**Arabidopsis thaliana At5g35200 – Putative clathrin assembly protein At5g35200**

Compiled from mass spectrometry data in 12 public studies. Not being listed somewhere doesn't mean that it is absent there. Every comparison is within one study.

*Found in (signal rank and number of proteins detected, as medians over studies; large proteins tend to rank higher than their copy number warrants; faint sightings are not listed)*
- seedling [#2900 of 4900 (2 studies, 2800 to 2900)]
- root [#3500 of 7100 (4 studies, 2400 to 3600)]
- whole plant [#5000 of 10000 (1 study)]
- seed [#4800 of 7800 (1 study)]

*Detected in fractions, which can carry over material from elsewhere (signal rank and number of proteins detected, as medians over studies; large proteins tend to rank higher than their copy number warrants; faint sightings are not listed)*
- cultured cells, clathrin-coated vesicles [#660 of 3400 (1 study)]

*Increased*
- Arabidopsis thaliana Col-0 plants; carbon starvation vs control with carbon: 1.7x (n=4)

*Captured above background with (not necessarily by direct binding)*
- streptavidin pull-downs from roots of Arabidopsis thaliana seedlings fed biotin; CASP1-TurboID vs cytosolic TurboID: 8.3x (n=3)
- miniTurbo proximity-labelling pull-downs from Arabidopsis thaliana seedlings; NRL5-miniTurbo pull-down vs promoter-only YFP-miniTurbo, both on control plates: 2x (n=6)